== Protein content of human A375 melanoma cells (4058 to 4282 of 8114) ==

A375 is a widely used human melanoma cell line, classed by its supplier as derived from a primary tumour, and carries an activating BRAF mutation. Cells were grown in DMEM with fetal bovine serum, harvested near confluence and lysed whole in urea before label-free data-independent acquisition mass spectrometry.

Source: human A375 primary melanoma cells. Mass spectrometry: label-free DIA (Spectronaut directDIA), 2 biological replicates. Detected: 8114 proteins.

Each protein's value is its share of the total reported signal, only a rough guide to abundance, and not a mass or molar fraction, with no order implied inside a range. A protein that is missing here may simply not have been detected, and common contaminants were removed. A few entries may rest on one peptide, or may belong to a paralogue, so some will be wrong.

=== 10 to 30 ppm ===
- AAMP (Angio-associated migratory cell protein) [Q13685]
- ABCC4 (ATP-binding cassette sub-family C member 4) [O15439]
- ABHD16A (Phosphatidylserine lipase ABHD16A) [O95870]
- ACAD8 (Isobutyryl-CoA dehydrogenase, mitochondrial) [Q9UKU7]
- ACBD6 (Acyl-CoA-binding domain-containing protein 6) [Q9BR61]
- ACTR1B (Beta-centractin) [P42025]
- ADCY4 (Adenylate cyclase type 4) [Q8NFM4]
- ADPGK (ADP-dependent glucokinase) [Q9BRR6]
- AMOT (Angiomotin) [Q4VCS5]
- ANGPTL2 (Angiopoietin-related protein 2) [Q9UKU9]
- AP3S2 (AP-3 complex subunit sigma-2) [P59780]
- APBA1 (Amyloid-beta A4 precursor protein-binding family A member 1) [Q02410]
- APOBEC3C (DNA dC->dU-editing enzyme APOBEC-3C) [Q9NRW3]
- APP (Amyloid-beta precursor protein) [P05067]
- ARHGAP35 (Rho GTPase-activating protein 35) [Q9NRY4]
- ARHGAP5 (Rho GTPase-activating protein 5) [Q13017]
- ARID1B (AT-rich interactive domain-containing protein 1B) [Q8NFD5]
- AVEN (Cell death regulator Aven) [Q9NQS1]
- BAG5 (BAG family molecular chaperone regulator 5) [Q9UL15]
- BCAS3 (BCAS3 microtubule associated cell migration factor) [Q9H6U6]
- BDH1 (D-beta-hydroxybutyrate dehydrogenase, mitochondrial) [Q02338]
- BLOC1S1 (Biogenesis of lysosome-related organelles complex 1 subunit 1) [P78537]
- BRD3 (Bromodomain-containing protein 3) [Q15059]
- BRD8 (Bromodomain-containing protein 8) [Q9H0E9]
- C1orf52 (UPF0690 protein C1orf52) [Q8N6N3]
- C4BPA (C4b-binding protein alpha chain) [P04003]
- CBS (Cystathionine beta-synthase) [P35520]
- CDC27 (Cell division cycle protein 27 homolog) [P30260]
- CDC40 (Pre-mRNA-processing factor 17) [O60508]
- CDC42BPB (Serine/threonine-protein kinase MRCK beta) [Q9Y5S2]
- CDCP1 (CUB domain-containing protein 1) [Q9H5V8]
- CDK16 (Cyclin-dependent kinase 16) [Q00536]
- CDKN2C (Cyclin-dependent kinase 4 inhibitor C) [P42773]
- CEBPB (CCAAT/enhancer-binding protein beta) [P17676]
- CHD1 (Chromodomain-helicase-DNA-binding protein 1) [O14646]
- CHURC1 (Protein Churchill) [Q8WUH1]
- CNOT11 (CCR4-NOT transcription complex subunit 11) [Q9UKZ1]
- COMMD2 (COMM domain-containing protein 2) [Q86X83]
- COMMD8 (COMM domain-containing protein 8) [Q9NX08]
- COQ3 (Ubiquinone biosynthesis O-methyltransferase, mitochondrial) [Q9NZJ6]
- CRELD2 (Protein disulfide isomerase CRELD2) [Q6UXH1]
- CTTNBP2NL (CTTNBP2 N-terminal-like protein) [Q9P2B4]
- CUL7 (Cullin-7) [Q14999]
- CWC22 (Pre-mRNA-splicing factor CWC22 homolog) [Q9HCG8]
- CXXC1 (CXXC-type zinc finger protein 1) [Q9P0U4]
- DDAH2 (Putative hydrolase DDAH2) [O95865]
- DENND10 (DENN domain-containing protein 10) [Q8TCE6]
- DIP2A (Disco-interacting protein 2 homolog A) [Q14689]
- DNAJC17 (DnaJ homolog subfamily C member 17) [Q9NVM6]
- DPYD (Dihydropyrimidine dehydrogenase [NADP(+)]) [Q12882]
- DUSP4 (Dual specificity protein phosphatase 4) [Q13115]
- E2F4 (Transcription factor E2F4) [Q16254]
- EEFSEC (Selenocysteine-specific elongation factor) [P57772]
- ELP5 (Elongator complex protein 5) [Q8TE02]
- EPB41L3 (Band 4.1-like protein 3) [Q9Y2J2]
- ERCC2 (General transcription and DNA repair factor IIH helicase subunit XPD) [P18074]
- ERGIC2 (Endoplasmic reticulum-Golgi intermediate compartment protein 2) [Q96RQ1]
- ERI1 (3'-5' exoribonuclease 1) [Q8IV48]
- ERMP1 (Endoplasmic reticulum metallopeptidase 1) [Q7Z2K6]
- EXOC6B (Exocyst complex component 6B) [Q9Y2D4]
- EYA4 (Protein phosphatase EYA4) [O95677]
- FABP6 (Gastrotropin) [P51161]
- FAM107B (Protein FAM107B) [Q9H098]
- FAM89A (Protein FAM89A) [Q96GI7]
- FKBP14 (Peptidyl-prolyl cis-trans isomerase FKBP14) [Q9NWM8]
- FN3KRP (Ketosamine-3-kinase) [Q9HA64]
- FNBP1 (Formin-binding protein 1) [Q96RU3]
- GCFC2 (Intron Large complex component GCFC2) [P16383]
- GEMIN8 (Gem-associated protein 8) [Q9NWZ8]
- GGA1 (ADP-ribosylation factor-binding protein GGA1) [Q9UJY5]
- GLMN (Glomulin) [Q92990]
- GNB1L (Guanine nucleotide-binding protein subunit beta-like protein 1) [Q9BYB4]
- GOLGA5 (Golgin subfamily A member 5) [Q8TBA6]
- GOLM2 (Protein GOLM2) [Q6P4E1]
- GON7 (EKC/KEOPS complex subunit GON7) [Q9BXV9]
- GRPEL2 (GrpE protein homolog 2, mitochondrial) [Q8TAA5]
- GSTZ1 (Maleylacetoacetate isomerase) [O43708]
- GTF2H3 (General transcription factor IIH subunit 3) [Q13889]
- GTF3C6 (General transcription factor 3C polypeptide 6) [Q969F1]
- HCFC2 (Host cell factor 2) [Q9Y5Z7]
- HERC2 (E3 ubiquitin-protein ligase HERC2) [O95714]
- HIF1AN (Hypoxia-inducible factor 1-alpha inhibitor) [Q9NWT6]
- HIP1R (Huntingtin-interacting protein 1-related protein) [O75146]
- HSBP1 (Heat shock factor-binding protein 1) [O75506]
- HSPA12A (Heat shock 70 kDa protein 12A) [O43301]
- IKBKB (Inhibitor of nuclear factor kappa-B kinase subunit beta) [O14920]
- INIP (SOSS complex subunit C) [Q9NRY2]
- INTS15 (Integrator complex subunit 15) [Q96N11]
- INTS8 (Integrator complex subunit 8) [Q75QN2]
- IPO8 (Importin-8) [O15397]
- IREB2 (Iron-responsive element-binding protein 2) [P48200]
- KATNA1 (Katanin p60 ATPase-containing subunit A1) [O75449]
- KDSR (3-ketodihydrosphingosine reductase) [Q06136]
- KHNYN (Protein KHNYN) [O15037]
- KIAA1217 (Sickle tail protein homolog) [Q5T5P2]
- KIF3A (Kinesin-like protein KIF3A) [Q9Y496]
- KLHDC4 (Kelch domain-containing protein 4) [Q8TBB5]
- KNTC1 (Kinetochore-associated protein 1) [P50748]
- LGMN (Legumain) [Q99538]
- LHPP (Phospholysine phosphohistidine inorganic pyrophosphate phosphatase) [Q9H008]
- LMAN2L (VIP36-like protein) [Q9H0V9]
- LPCAT3 (Lysophospholipid acyltransferase 5) [Q6P1A2]
- LRP1B (Low-density lipoprotein receptor-related protein 1B) [Q9NZR2]
- MBD2 (Methyl-CpG-binding domain protein 2) [Q9UBB5]
- MDN1 (Midasin) [Q9NU22]
- MEA1 (Male-enhanced antigen 1) [Q16626]
- MED30 (Mediator of RNA polymerase II transcription subunit 30) [Q96HR3]
- METTL2B (tRNA N(3)-cytidine methyltransferase METTL2B) [Q6P1Q9]
- MFN1 (Mitofusin-1) [Q8IWA4]
- MFSD1 (Lysosomal dipeptide transporter MFSD1) [Q9H3U5]
- Mgu (Uroporphyrinogen-III synthase) [P10746]
- MICB (MHC class I polypeptide-related sequence B) [Q29980]
- MINDY3 (Ubiquitin carboxyl-terminal hydrolase MINDY-3) [Q9H8M7]
- MKRN2 (E3 ubiquitin-protein ligase makorin-2) [Q9H000]
- MMP14 (Matrix metalloproteinase-14) [P50281]
- MORF4L2 (Mortality factor 4-like protein 2) [Q15014]
- MPDZ (Multiple PDZ domain protein) [O75970]
- MRPS33 (Small ribosomal subunit protein mS33) [Q9Y291]
- MTCH1 (Mitochondrial carrier homolog 1) [Q9NZJ7]
- MTMR1 (Phosphatidylinositol-3-phosphate phosphatase MTMR1) [Q13613]
- MTMR14 (Phosphatidylinositol-3,5-bisphosphate 3-phosphatase MTMR14) [Q8NCE2]
- MVK (Mevalonate kinase) [Q03426]
- NAGA (Alpha-N-acetylgalactosaminidase) [P17050]
- NCOR1 (Nuclear receptor corepressor 1) [O75376]
- NDC1 (Nucleoporin NDC1) [Q9BTX1]
- NDUFAF4 (NADH dehydrogenase [ubiquinone] 1 alpha subcomplex assembly factor 4) [Q9P032]
- NDUFV3 (NADH dehydrogenase [ubiquinone] flavoprotein 3, mitochondrial) [P56181]
- NEDD1 (Protein NEDD1) [Q8NHV4]
- NFIC (Nuclear factor 1 C-type) [P08651]
- NFIX (Nuclear factor 1 X-type) [Q14938]
- NFYA (Nuclear transcription factor Y subunit alpha) [P23511]
- NGLY1 (Peptide-N(4)-(N-acetyl-beta-glucosaminyl)asparagine amidase) [Q96IV0]
- NKTR (NK-tumor recognition protein) [P30414]
- NOM1 (Nucleolar MIF4G domain-containing protein 1) [Q5C9Z4]
- NSMCE4A (Non-structural maintenance of chromosomes element 4 homolog A) [Q9NXX6]
- NUMB (Protein numb homolog) [P49757]
- NUP42 (Nucleoporin NUP42) [O15504]
- ODR4 (Protein odr-4 homolog) [Q5SWX8]
- OSGEPL1 (tRNA N6-adenosine threonylcarbamoyltransferase, mitochondrial) [Q9H4B0]
- PAM (Peptidyl-glycine alpha-amidating monooxygenase) [P19021]
- PATL1 (Protein PAT1 homolog 1) [Q86TB9]
- PAXBP1 (PAX3- and PAX7-binding protein 1) [Q9Y5B6]
- PDCD2 (Programmed cell death protein 2) [Q16342]
- PDCL3 (Phosducin-like protein 3) [Q9H2J4]
- PEX1 (Peroxisomal ATPase PEX1) [O43933]
- PEX3 (Peroxisomal biogenesis factor 3) [P56589]
- PFKFB3 (6-phosphofructo-2-kinase/fructose-2,6-bisphosphatase 3) [Q16875]
- PHF10 (PHD finger protein 10) [Q8WUB8]
- PHKB (Phosphorylase b kinase regulatory subunit beta) [Q93100]
- PHRF1 (PHD and RING finger domain-containing protein 1) [Q9P1Y6]
- PIK3R2 (Phosphatidylinositol 3-kinase regulatory subunit beta) [O00459]
- PMF1 (Polyamine-modulated factor 1) [Q6P1K2]
- POGLUT1 (Protein O-glucosyltransferase 1) [Q8NBL1]
- POLD3 (DNA polymerase delta subunit 3) [Q15054]
- POLR3K (DNA-directed RNA polymerase III subunit RPC10) [Q9Y2Y1]
- PPIC (Peptidyl-prolyl cis-trans isomerase C) [P45877]
- PPP3R1 (Calcineurin subunit B type 1) [P63098]
- PSMG3 (Proteasome assembly chaperone 3) [Q9BT73]
- PXMP2 (Peroxisomal membrane protein 2) [Q9NR77]
- QPCTL (Glutaminyl-peptide cyclotransferase-like protein) [Q9NXS2]
- RAB22A (Ras-related protein Rab-22A) [Q9UL26]
- RAB32 (Ras-related protein Rab-32) [Q13637]
- RABGGTB (Geranylgeranyl transferase type-2 subunit beta) [P53611]
- RAD9A (Cell cycle checkpoint control protein RAD9A) [Q99638]
- RAPGEF4 (Rap guanine nucleotide exchange factor 4) [Q8WZA2]
- RBMS2 (RNA-binding motif, single-stranded-interacting protein 2) [Q15434]
- RBMX2 (RNA-binding motif protein, X-linked 2) [Q9Y388]
- RCOR1 (REST corepressor 1) [Q9UKL0]
- RELCH (RAB11-binding protein RELCH) [Q9P260]
- RFX1 (MHC class II regulatory factor RFX1) [P22670]
- RHBDD2 (Rhomboid domain-containing protein 2) [Q6NTF9]
- RLIG1 (RNA ligase 1) [Q8N999]
- RNF25 (E3 ubiquitin-protein ligase RNF25) [Q96BH1]
- RNF7 (RING-box protein 2) [Q9UBF6]
- RPP38 (Ribonuclease P protein subunit p38) [P78345]
- RTN4IP1 (NAD(P)H oxidoreductase RTN4IP1, mitochondrial) [Q8WWV3]
- RUSF1 (RUS family member 1) [Q96GQ5]
- SAMD1 (Sterile alpha motif domain-containing protein 1) [Q6SPF0]
- SCOC (Short coiled-coil protein) [Q9UIL1]
- SDHD (Succinate dehydrogenase [ubiquinone] cytochrome b small subunit, mitochondrial) [O14521]
- SFT2D3 (Vesicle transport protein SFT2C) [Q587I9]
- SIL1 (Nucleotide exchange factor SIL1) [Q9H173]
- SLC25A35 (Solute carrier family 25 member 35) [Q3KQZ1]
- SLC30A9 (Proton-coupled zinc antiporter SLC30A9, mitochondrial) [Q6PML9]
- SMARCA1 (SWI/SNF-related matrix-associated actin-dependent regulator of chromatin subfamily A member 1) [P28370]
- SMC6 (Structural maintenance of chromosomes protein 6) [Q96SB8]
- SMG8 (Nonsense-mediated mRNA decay factor SMG8) [Q8ND04]
- SNUPN (Snurportin-1) [O95149]
- SP1 (Transcription factor Sp1) [P08047]
- SUGP1 (SURP and G-patch domain-containing protein 1) [Q8IWZ8]
- TANC1 (Protein TANC1) [Q9C0D5]
- TBC1D10B (TBC1 domain family member 10B) [Q4KMP7]
- TBC1D24 (TBC1 domain family member 24) [Q9ULP9]
- TBC1D8B (TBC1 domain family member 8B) [Q0IIM8]
- TBP (TATA-box-binding protein) [P20226]
- TDRKH (Tudor and KH domain-containing protein) [Q9Y2W6]
- TEX264 (Testis-expressed protein 264) [Q9Y6I9]
- THNSL1 (Threonine synthase-like 1) [Q8IYQ7]
- THOC7 (THO complex subunit 7) [Q6I9Y2]
- TIMM8B (Mitochondrial import inner membrane translocase subunit Tim8 B) [Q9Y5J9]
- TJAP1 (Tight junction-associated protein 1) [Q5JTD0]
- TMA16 (Translation machinery-associated protein 16) [Q96EY4]
- TMEM160 (Transmembrane protein 160) [Q9NX00]
- TOR1A (Torsin-1A) [O14656]
- TPPP3 (Tubulin polymerization-promoting protein family member 3) [Q9BW30]
- TRAPPC6B (Trafficking protein particle complex subunit 6B) [Q86SZ2]
- TRIM47 (E3 ubiquitin-protein ligase TRIM47) [Q96LD4]
- TSC2 (Tuberin) [P49815]
- TSC22D2 (TSC22 domain family protein 2) [O75157]
- TTC19 (Tetratricopeptide repeat protein 19, mitochondrial) [Q6DKK2]
- UBE2E3 (Ubiquitin-conjugating enzyme E2 E3) [Q969T4]
- UPF2 (Regulator of nonsense transcripts 2) [Q9HAU5]
- URB2 (Unhealthy ribosome biogenesis protein 2 homolog) [Q14146]
- USP34 (Ubiquitin carboxyl-terminal hydrolase 34) [Q70CQ2]
- VPS18 (Vacuolar protein sorting-associated protein 18 homolog) [Q9P253]
- VPS26C (Vacuolar protein sorting-associated protein 26C) [O14972]
- VPS37C (Vacuolar protein sorting-associated protein 37C) [A5D8V6]
- WASF1 (Actin-binding protein WASF1) [Q92558]
- WDR45 (WD repeat domain phosphoinositide-interacting protein 4) [Q9Y484]
- WWTR1 (WW domain-containing transcription regulator protein 1) [Q9GZV5]
- XIAP (E3 ubiquitin-protein ligase XIAP) [P98170]
- ZMIZ1 (Zinc finger MIZ domain-containing protein 1) [Q9ULJ6]
- ZNF593 (Zinc finger protein 593) [O00488]
- ZNF732/ZNF141/ZNF718/… (Zinc finger protein 732) [B4DXR9]
- ZZEF1 (Zinc finger ZZ-type and EF-hand domain-containing protein 1) [O43149]